== Cavia porcellus Aldehyde dehydrogenase (ALDH3B1) ==

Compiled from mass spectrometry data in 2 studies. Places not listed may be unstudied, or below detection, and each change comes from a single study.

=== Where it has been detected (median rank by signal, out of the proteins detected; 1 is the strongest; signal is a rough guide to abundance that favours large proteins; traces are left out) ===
- choroid — #1800 of 6700 (1 study)
- sclera — #2100 of 6100 (1 study)

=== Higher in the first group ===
- left ventricle free wall of guinea pig hearts; aortic constriction plus isoproterenol heart failure vs sham control: 1.3-fold (n=4)